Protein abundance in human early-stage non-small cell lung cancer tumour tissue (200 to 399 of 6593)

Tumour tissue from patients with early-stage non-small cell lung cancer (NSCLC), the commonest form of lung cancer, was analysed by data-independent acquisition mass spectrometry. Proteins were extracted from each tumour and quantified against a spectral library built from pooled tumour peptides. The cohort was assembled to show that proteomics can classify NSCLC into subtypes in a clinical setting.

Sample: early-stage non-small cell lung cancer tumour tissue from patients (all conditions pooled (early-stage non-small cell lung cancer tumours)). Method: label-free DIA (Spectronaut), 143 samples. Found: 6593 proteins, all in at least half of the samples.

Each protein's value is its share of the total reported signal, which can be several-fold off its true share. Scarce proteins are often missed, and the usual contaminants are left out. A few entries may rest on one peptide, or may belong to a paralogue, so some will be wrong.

TRIM28 (Transcription intermediary factor 1-beta): 0.07%; CYB5R3 (NADH-cytochrome b5 reductase 3): 0.069%; ST13 (Hsc70-interacting protein): 0.068%; EIF4A1 (Eukaryotic initiation factor 4A-I): 0.068%; RPS3A (Small ribosomal subunit protein eS1): 0.067%; DPYSL2 (Dihydropyrimidinase-related protein 2): 0.067%; RPL24 (Large ribosomal subunit protein eL24): 0.067%; PGAM1 (Phosphoglycerate mutase 1): 0.066%; SIGMAR1 (Sigma non-opioid intracellular receptor 1): 0.066%; STIP1 (Stress-induced-phosphoprotein 1): 0.066%; PRELP (Prolargin): 0.066%; H1-4 (Histone H1.4): 0.065%; KALRN (Kalirin): 0.065%; EEF1A2 (Elongation factor 1-alpha 2): 0.065%; SOD2 (superoxide dismutase 2): 0.064%; HNRNPC (Heterogeneous nuclear ribonucleoproteins C1/C2): 0.063%; TNC (Tenascin): 0.063%; ARPC4 (Actin-related protein 2/3 complex subunit 4): 0.063%; LGALS1 (Galectin-1): 0.063%; YWHAG (14-3-3 protein gamma): 0.062%; RPS19 (Small ribosomal subunit protein eS19): 0.062%; RPS14 (Small ribosomal subunit protein uS11): 0.061%; PRDX3 (Thioredoxin-dependent peroxide reductase, mitochondrial): 0.06%; RPL18A (Large ribosomal subunit protein eL20): 0.06%; HNRNPM (Heterogeneous nuclear ribonucleoprotein M): 0.06%; STAT1 (Signal transducer and activator of transcription 1-alpha/beta): 0.06%.
CAPZA1 (F-actin-capping protein subunit alpha-1): 0.059%; DAD1 (Dolichyl-diphosphooligosaccharide--protein glycosyltransferase subunit DAD1): 0.059%; ASAH1 (Acid ceramidase): 0.059%; YWHAQ (14-3-3 protein theta): 0.059%; RPL27A (Large ribosomal subunit protein uL15): 0.059%; SND1 (Staphylococcal nuclease domain-containing protein 1): 0.058%; ACTN1 (Alpha-actinin-1): 0.058%; ATP1A1 (Sodium/potassium-transporting ATPase subunit alpha-1): 0.058%; CAPG (Macrophage-capping protein): 0.057%; ALDH2 (Aldehyde dehydrogenase, mitochondrial): 0.057%; CORO1A (Coronin-1A): 0.057%; RPS10 (Small ribosomal subunit protein eS10): 0.057%; LGALS3BP (Galectin-3-binding protein): 0.056%; GNB1 (Guanine nucleotide-binding protein G(I)/G(S)/G(T) subunit beta-1): 0.056%; RPS2 (Small ribosomal subunit protein uS5): 0.056%; RPL13 (Large ribosomal subunit protein eL13): 0.056%; CLU (Clusterin): 0.056%; PDLIM1 (PDZ and LIM domain protein 1): 0.056%; PRDX4 (Peroxiredoxin-4): 0.056%; DHX9 (ATP-dependent RNA helicase A): 0.056%; RPL6 (Large ribosomal subunit protein eL6): 0.055%; HADHB (Trifunctional enzyme subunit beta, mitochondrial): 0.055%; EPHX1 (Epoxide hydrolase 1): 0.054%; TLR5 (Toll-like receptor 5): 0.054%; RPL35 (Large ribosomal subunit protein uL29): 0.054%; ACO2 (Aconitate hydratase, mitochondrial): 0.054%.
PSMA4 (Proteasome subunit alpha type-4): 0.054%; CKAP4 (Cytoskeleton-associated protein 4): 0.054%; IGKV3-11/IGKV3D-11 (Immunoglobulin kappa variable 3-11): 0.054%; RPL10A (Large ribosomal subunit protein uL1): 0.054%; TPM3 (Tropomyosin alpha-3 chain): 0.054%; PCBP2 (Poly(rC)-binding protein 2): 0.053%; AHCY (Adenosylhomocysteinase): 0.053%; CYRIB (CYFIP-related Rac1 interactor B): 0.053%; PLIN3 (Perilipin-3): 0.053%; IDH2 (Isocitrate dehydrogenase [NADP], mitochondrial): 0.052%; C1QBP (Complement component 1 Q subcomponent-binding protein, mitochondrial): 0.052%; SEPTIN7 (Septin-7): 0.052%; LGALS3 (Galectin-3): 0.052%; SLC25A5 (ADP/ATP translocase 2): 0.052%; SELENBP1 (Methanethiol oxidase): 0.052%; CCT4 (T-complex protein 1 subunit delta): 0.051%; RACK1 (Small ribosomal subunit protein RACK1): 0.051%; CSTB (Cystatin-B): 0.051%; DPYSL3 (Dihydropyrimidinase-related protein 3): 0.051%; RPS8 (Small ribosomal subunit protein eS8): 0.05%; HP1BP3 (Heterochromatin protein 1-binding protein 3): 0.05%; YWHAE (14-3-3 protein epsilon): 0.05%; PTGES3 (Prostaglandin E synthase 3): 0.05%; FBP2 (Fructose-1,6-bisphosphatase isozyme 2): 0.05%; GNAI2 (Guanine nucleotide-binding protein G(i) subunit alpha-2): 0.05%; NAPSA (Napsin-A): 0.05%.
SLC4A1 (Band 3 anion transport protein): 0.05%; FAM174B (Membrane protein FAM174B): 0.05%; ALAS1 (5-aminolevulinate synthase, non-specific, mitochondrial): 0.049%; SCYL2 (SCY1-like protein 2): 0.048%; COPA (Coatomer subunit alpha): 0.048%; FUBP1 (Far upstream element-binding protein 1): 0.048%; XRCC6 (X-ray repair cross-complementing protein 6): 0.048%; PRKCSH (Glucosidase 2 subunit beta): 0.048%; APMAP (Adipocyte plasma membrane-associated protein): 0.048%; PLS3 (Plastin-3): 0.048%; GDI1 (Rab GDP dissociation inhibitor alpha): 0.048%; RPS11 (Small ribosomal subunit protein uS17): 0.048%; EIF2S1 (Eukaryotic translation initiation factor 2 subunit 1): 0.048%; HSPA4 (Heat shock 70 kDa protein 4): 0.047%; NDRG1 (Protein NDRG1): 0.047%; EBAG9 (Receptor-binding cancer antigen expressed on SiSo cells): 0.047%; CTSB (Cathepsin B): 0.047%; NOX5 (NADPH oxidase 5): 0.047%; UGDH (UDP-glucose 6-dehydrogenase): 0.047%; KHSRP (Far upstream element-binding protein 2): 0.047%; SEPTIN2 (Septin-2): 0.046%; ANXA6 (Annexin A6): 0.046%; RPS27L (Ribosomal protein eS27-like): 0.046%; IL31RA (Interleukin-31 receptor subunit alpha): 0.046%; CP (Ceruloplasmin): 0.046%; DDOST (Dolichyl-diphosphooligosaccharide--protein glycosyltransferase 48 kDa subunit): 0.046%.
MATR3 (matrin 3): 0.045%; P4HA3 (Prolyl 4-hydroxylase subunit alpha-3): 0.045%; YWHAH (14-3-3 protein eta): 0.045%; LRRC59 (Leucine-rich repeat-containing protein 59): 0.045%; ANXA4 (Annexin A4): 0.045%; NAMPT (Nicotinamide phosphoribosyltransferase): 0.045%; ARHGDIB (Rho GDP-dissociation inhibitor 2): 0.045%; PLEC (Plectin): 0.044%; LMAN2 (Vesicular integral-membrane protein VIP36): 0.044%; PHB2 (Prohibitin-2): 0.044%; ARPC2 (Actin-related protein 2/3 complex subunit 2): 0.044%; TGFBI (Transforming growth factor-beta-induced protein ig-h3): 0.044%; HNRNPL (Heterogeneous nuclear ribonucleoprotein L): 0.044%; AKR1A1 (Aldo-keto reductase family 1 member A1): 0.044%; NPEPPS (Puromycin-sensitive aminopeptidase): 0.043%; SPTAN1 (Spectrin alpha chain, non-erythrocytic 1): 0.043%; FBP1 (Fructose-1,6-bisphosphatase 1): 0.043%; USP14 (Ubiquitin carboxyl-terminal hydrolase 14): 0.043%; CAPN2 (Calpain-2 catalytic subunit): 0.043%; SUB1 (Activated RNA polymerase II transcriptional coactivator p15): 0.042%; G6PD (Glucose-6-phosphate 1-dehydrogenase): 0.042%; FKBP2 (Peptidyl-prolyl cis-trans isomerase FKBP2): 0.042%; RPL26 (Large ribosomal subunit protein uL24): 0.042%; HSPG2 (Basement membrane-specific heparan sulfate proteoglycan core protein): 0.042%; VPS35 (Vacuolar protein sorting-associated protein 35): 0.042%; HMGB3 (High mobility group protein B3): 0.042%.
ERP44 (Endoplasmic reticulum resident protein 44): 0.042%; EFHD2 (EF-hand domain-containing protein D2): 0.042%; KCTD12 (BTB/POZ domain-containing protein KCTD12): 0.041%; RPS20 (Small ribosomal subunit protein uS10): 0.041%; ANKRD31 (Ankyrin repeat domain-containing protein 31): 0.041%; POLR3G (DNA-directed RNA polymerase III subunit RPC7): 0.041%; PDXK (Pyridoxal kinase): 0.041%; NAGK (N-acetyl-D-glucosamine kinase): 0.041%; TXNDC17 (Thioredoxin domain-containing protein 17): 0.041%; S100A8 (Protein S100-A8): 0.04%; HADHA (Trifunctional enzyme subunit alpha, mitochondrial): 0.04%; PSMC1 (26S proteasome regulatory subunit 4): 0.04%; CD63 (CD63 antigen): 0.039%; WARS1 (Tryptophan--tRNA ligase, cytoplasmic): 0.039%; SP140L (Nuclear body protein SP140-like protein): 0.039%; TUBA8 (Tubulin alpha-8 chain): 0.039%; ATP2A2 (Sarcoplasmic/endoplasmic reticulum calcium ATPase 2): 0.039%; CASD1 (N-acetylneuraminate (7)9-O-acetyltransferase): 0.039%; ARHGAP1 (Rho GTPase-activating protein 1): 0.039%; CAND1 (Cullin-associated NEDD8-dissociated protein 1): 0.039%; BLVRA (Biliverdin reductase A): 0.038%; CLIC4 (Chloride intracellular channel protein 4): 0.038%; COX4I1 (Cytochrome c oxidase subunit 4 isoform 1, mitochondrial): 0.038%; APOH (Beta-2-glycoprotein 1): 0.038%; HINT1 (Adenosine 5'-monophosphoramidase HINT1): 0.038%; ETFB (Electron transfer flavoprotein subunit beta): 0.038%.
PSMA3 (Proteasome subunit alpha type-3): 0.038%; CHGB (Secretogranin-1): 0.037%, found in 142 of 143; FASN (Fatty acid synthase): 0.037%; IGKV3-20 (Immunoglobulin kappa variable 3-20): 0.037%; ALDH1A1 (Aldehyde dehydrogenase 1A1): 0.037%; SQOR (Sulfide:quinone oxidoreductase, mitochondrial): 0.036%; RPN2 (Dolichyl-diphosphooligosaccharide--protein glycosyltransferase subunit 2): 0.036%; DYNC1H1 (Cytoplasmic dynein 1 heavy chain 1): 0.036%; TUBB2A (Tubulin beta-2A chain): 0.036%; CAPN1 (Calpain-1 catalytic subunit): 0.036%; H1-0 (Histone H1.0): 0.036%; FTH1 (Ferritin heavy chain): 0.036%; FGD1 (FYVE, RhoGEF and PH domain-containing protein 1): 0.036%; CCT6A (T-complex protein 1 subunit zeta): 0.036%; BLVRB (Flavin reductase (NADPH)): 0.036%; SERPINB6 (Serpin B6): 0.035%; AARS1 (Alanine--tRNA ligase, cytoplasmic): 0.035%; CSRP1 (Cysteine and glycine-rich protein 1): 0.035%; ALDH9A1 (4-trimethylaminobutyraldehyde dehydrogenase): 0.035%; PRKDC (DNA-dependent protein kinase catalytic subunit): 0.035%; ZBED3 (Zinc finger BED domain-containing protein 3): 0.035%; RPS13 (Small ribosomal subunit protein uS15): 0.034%; ACADM (Medium-chain specific acyl-CoA dehydrogenase, mitochondrial): 0.034%; IGHV3OR16-12 (immunoglobulin heavy variable 3/OR16-12 (non-functional)): 0.034%; TCP1 (T-complex protein 1 subunit alpha): 0.034%; CCT3 (T-complex protein 1 subunit gamma): 0.034%.
CTSG (Cathepsin G): 0.034%; PA2G4 (Proliferation-associated protein 2G4): 0.034%; LMNB1 (Lamin-B1): 0.034%; MYH10 (Myosin-10): 0.034%; RPL15 (Large ribosomal subunit protein eL15): 0.033%; ATP5PO (ATP synthase peripheral stalk subunit OSCP, mitochondrial): 0.033%; FBLN1 (Fibulin-1): 0.033%; PARP1 (Poly [ADP-ribose] polymerase 1): 0.033%; CALR (Calreticulin): 0.033%; GON7 (EKC/KEOPS complex subunit GON7): 0.033%; VCAN (Versican core protein): 0.033%; ESD (S-formylglutathione hydrolase): 0.033%; GOT2 (Aspartate aminotransferase, mitochondrial): 0.033%; RPLP0 (Large ribosomal subunit protein uL10): 0.033%; EIF2S3 (Eukaryotic translation initiation factor 2 subunit 3): 0.032%; VDAC3 (Non-selective voltage-gated ion channel VDAC3): 0.032%; COPB2 (Coatomer subunit beta'): 0.032%; RNPEP (Aminopeptidase B): 0.032%.